Phosphoproteome of rat L6 myotubes treated with AICAR and A-769662

Differentiated rat L6 myotubes were treated with a combination of AICAR and A-769662 to activate AMP-activated protein kinase (AMPK), a central sensor of energy stress during exercise. AICAR is converted in cells to ZMP, an AMP mimetic, while A-769662 is a direct allosteric AMPK activator. Phosphopeptides enriched from whole-cell lysates were compared with untreated myotubes by label-free mass spectrometry.

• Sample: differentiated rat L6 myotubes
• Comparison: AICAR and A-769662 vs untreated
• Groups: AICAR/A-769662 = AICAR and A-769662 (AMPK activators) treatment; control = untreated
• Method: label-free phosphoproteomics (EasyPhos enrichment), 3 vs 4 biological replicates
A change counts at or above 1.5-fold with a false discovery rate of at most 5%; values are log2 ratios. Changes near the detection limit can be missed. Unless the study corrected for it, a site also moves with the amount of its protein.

Of 8808 phosphorylation sites tested, 78 were higher and 28 lower in “AICAR/A-769662” than in “control”.

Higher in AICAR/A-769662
Wiz S328 (WIZ zinc finger) [D3ZQQ2]: +4.0; Sh3pxd2a S368 [D3ZMW5]: +3.9; Marcks S141 (Myristoylated alanine-rich C-kinase substrate) [P30009]: +3.5; Slc12a2 S73 (Solute carrier family 12 member 2) [E9PTX9]: +3.4; Arhgap35 S770 (Rho GTPase-activating protein 35) [P81128]: +3.3; Arhgap35 S773 (Rho GTPase-activating protein 35) [P81128]: +3.3; Epb41l2 S89 (Erythrocyte membrane protein band 4.1-like 2) [D3ZAY7]: +3.3; Snx17 S440 (Sorting nexin-17) [Q6AYS6]: +3.1; Snx17 S437 (Sorting nexin-17) [Q6AYS6]: +3.1; Ostm1 S329 (Osteoclastogenesis associated transmembrane protein 1) [Q4QQU9]: +3.1; Golga3 S239 (Golgin A3) [A0A0G2K5A4]: +3.0; Stim1 S257 (Stromal interaction molecule 1) [P84903]: +2.9.
Rragc S381 (Ras-related GTP-binding protein) [Q0D2L6]: +2.8; Kcnq5 S562 (Potassium voltage-gated channel subfamily Q member 5) [F1LSD6]: +2.4; Coro7 S459 (Coronin-7) [O35828]: +2.4; Coro7 S462 (Coronin-7) [O35828]: +2.4; Tomm20 S135 (Mitochondrial import receptor subunit TOM20 homolog) [Q62760]: +2.3; Gps1 T459 (COP9 signalosome complex subunit 1) [P97834]: +2.2; Tomm20 S138 (Mitochondrial import receptor subunit TOM20 homolog) [Q62760]: +2.2; Slc9a1 T607 (Sodium/hydrogen exchanger 1) [P26431]: +2.1; Rab11fip5 S136 (Rab11 family-interacting protein 5) [A0A0G2K1W1]: +2.1; Sh3bp5 S420 (SH3 domain-binding protein 5) [Q91Y80]: +2.1; Carhsp1 T50 (Calcium-regulated heat stable protein 1) [Q9WU49]: +2.1; Cacnb1 S190 (Voltage-dependent L-type calcium channel subunit beta-1) [P54283]: +2.0.
Slc4a7 S407 (Sodium bicarbonate cotransporter 3) [Q9R1N3]: +2.0; Rab11fip5 S139 (Rab11 family-interacting protein 5) [A0A0G2K1W1]: +2.0; Rragc S384 (Ras-related GTP-binding protein) [Q0D2L6]: +1.9; Mtfr1l S107 (Mitochondrial fission regulator 1-like) [Q5XII9]: +1.9; Golga4 S124 (Golgin subfamily A member 4) [Q5U4E6]: +1.8; Cog3 S536 (Conserved oligomeric Golgi complex subunit 3) [Q5XHZ8]: +1.8; Trak1 S199 (Trafficking kinesin protein 1) [D4ACC5]: +1.8; Golga4 S121 (Golgin subfamily A member 4) [Q5U4E6]: +1.8; Synpo2l S197 (Synaptopodin 2-like) [D3ZZ68]: +1.7; Vapa S164 (Vesicle-associated membrane protein-associated protein A) [Q9Z270]: +1.7; Slc9a1 S609 (Sodium/hydrogen exchanger 1) [P26431]: +1.7; Ndrg2 S335 (Protein NDRG2) [Q8VBU2]: +1.7.
Slc9a1 S606 (Sodium/hydrogen exchanger 1) [P26431]: +1.7; Ampd2 S135 (AMP deaminase 2) [Q02356]: +1.7; Rufy1 S475 (RUN and FYVE domain-containing protein 1) [F1LR42]: +1.6; Bin1 T328 (Myc box-dependent-interacting protein 1) [O08839]: +1.6; Stx8 S102 (Syntaxin-8) [Q9Z2Q7]: +1.6; Sgca S377 (Sarcoglycan, alpha) [D3ZDQ9]: +1.5; Med1 S940 (Mediator of RNA polymerase II transcription subunit 1) [D3ZRN2]: +1.5; Smcr8 S491 (SMCR8-C9orf72 complex subunit) [D3ZJR6]: +1.5; Itsn1 S318 (Intersectin-1) [Q9WVE9]: +1.5; Cog3 S533 (Conserved oligomeric Golgi complex subunit 3) [Q5XHZ8]: +1.5; Akt2 S474 (RAC-beta serine/threonine-protein kinase) [P47197]: +1.5; Akt2 S478 (RAC-beta serine/threonine-protein kinase) [P47197]: +1.5.
Acaca S79 (Acetyl-CoA carboxylase 1) [P11497]: +1.5; Tom1 S405 (Target of myb1 homolog (Chicken)) [Q5XI21]: +1.4; Aak1 S653 (AP2-associated protein kinase 1) [P0C1X8]: +1.4; Flnc S2625 (Filamin-C) [D3ZHA0]: +1.4; Csnk1d S384 (Casein kinase I isoform delta) [Q06486]: +1.4; Slc4a7/Slc4a10 S238 (Sodium bicarbonate cotransporter 3) [Q9R1N3]: +1.4; Smcr8 S488 (SMCR8-C9orf72 complex subunit) [D3ZJR6]: +1.3; Ehbp1l1 S1363 (EH domain binding protein 1-like 1) [A0A0G2K6R8]: +1.3; Dennd5a T833 and/or S836 (DENN domain-containing protein 5A) [G3V7Q0]: +1.3; Cog3 S511 and/or S514 (Conserved oligomeric Golgi complex subunit 3) [Q5XHZ8]: +1.3; Dpf2 S142 (Double PHD fingers 2) [G3V8U3]: +1.3; Slc2a13 S44 and/or S47 (Proton myo-inositol cotransporter) [Q921A2]: +1.2.
Sec22b S137 (Vesicle-trafficking protein SEC22b) [Q4KM74]: +1.2; Clasp1 S544 (Cytoplasmic linker associated protein 1) [A0A0G2JTD7]: +1.1; Aak1 T675 (AP2-associated protein kinase 1) [P0C1X8]: +1.1; Stim1 S521 (Stromal interaction molecule 1) [P84903]: +1.1; Numa1 S1763 (Nuclear mitotic apparatus protein 1) [F1LW91]: +1.1; Plekhf2 S230 (Pleckstrin homology domain-containing family F member 2) [B1WBV4]: +1.1; Tagln2 S163 (Transgelin-2) [Q5XFX0]: +1.1; Gigyf1 S858 (GRB10 interacting GYF protein 1) [D3ZQJ3]: +1.1; Klc2 S608 (Kinesin light chain) [B2GV74]: +1.0; CEFIP S879 (Cardiac-enriched FHL2-interacting protein) [M0RD54]: +1.0; Optn S185 (Optineurin) [Q8R5M4]: +1.0; Csnk1d S328 (Casein kinase I isoform delta) [Q06486]: +1.0.
Kif5b S945 (Kinesin-1 heavy chain) [Q2PQA9]: +1.0; CEFIP S882 (Cardiac-enriched FHL2-interacting protein) [M0RD54]: +0.9; Clasp1 T1054 (Cytoplasmic linker associated protein 1) [A0A0G2JTD7]: +0.9; Usp2 S143 (Ubiquitin carboxyl-terminal hydrolase 2) [Q5U349]: +0.9; Klc2 S615 (Kinesin light chain) [B2GV74]: +0.8; Amotl1 S804 (Angiomotin-like 1) [F1LZQ6]: +0.8.

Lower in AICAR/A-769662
Gphn S213 (Gephyrin) [Q03555]: -6.2; Chd4 S1524 (Chromodomain-helicase-DNA-binding protein 4) [E9PU01]: -5.8; Cirbp S150 (Cold-inducible RNA-binding protein) [P60825]: -1.8; Elac2 S800 (Zinc phosphodiesterase ELAC protein 2) [Q8CGS5]: -1.6; Tbc1d1 S621 (TBC1 domain family member 1) [D4AC16]: -1.6; Cavin2 S306 (Caveolae-associated protein 2) [Q66H98]: -1.6; Rnf20 S522 (E3 ubiquitin protein ligase) [D3ZYQ9]: -1.5; Srrm2 S2079 (Serine/arginine repetitive matrix 2) [A0A0G2K2M9]: -1.5; Camk2g S325 (Calcium/calmodulin-dependent protein kinase type II subunit gamma) [P11730]: -1.5; Fhip1b S530 (FHF complex subunit HOOK-interacting protein 1B) [Q66H54]: -1.4; Nf1 S2807 and/or S2810 (Neurofibromin) [P97526]: -1.4; Tjp1 S215 (Tight junction protein ZO-1) [A0A0G2K2P5]: -1.3; Hnrnpm S578 (Heterogeneous nuclear ribonucleoprotein M) [Q62826]: -1.3; Pip5k1a S457 (Phosphatidylinositol 4-phosphate 5-kinase type-1 alpha) [D3ZSI8]: -1.2; Tent4b S545 (Terminal nucleotidyltransferase 4B) [A0A0G2K239]: -1.2; Rbm33 S1024 (RNA-binding protein 33) [D3ZTA8]: -1.2; Rprd2 S590 (Regulation of nuclear pre-mRNA domain containing 2) [A0A0G2JTD1]: -1.2; Jph2 S234 (Junctophilin-2) [Q2PS20]: -1.1; Camlg S88 (Guided entry of tail-anchored proteins factor CAMLG) [Q6DGG9]: -1.1; Wfs1 S32 (Wolframin ER transmembrane glycoprotein) [E9PT53]: -1.0; Svil S298 (Supervillin) [F1M155]: -1.0; Svil S299 (Supervillin) [F1M155]: -1.0; Itprid2 S326 and/or S330 (ITPR interacting domain containing 2) [D3ZLC3]: -1.0; Ybx3 S335 (Y-box-binding protein 3) [Q62764]: -0.9; Atg2b S280 (Autophagy related 2B) [F1MAF8]: -0.9; Setd3 T14 (Actin-histidine N-methyltransferase) [G3V6U9]: -0.8; Septin9 S12 (Septin-9) [Q9QZR6]: -0.8; Cacnb1 S47 (Voltage-dependent L-type calcium channel subunit beta-1) [P54283]: -0.8.

Increases included Akt2 at S474, its hydrophobic-motif activation site, the NKCC1 cotransporter at S73 and the Rag GTPase RRAGC at S381 and S384. Among decreases were sites on the Rab-GAP TBC1D1 (S621), a known AMPK target protein, and on CaMKII gamma.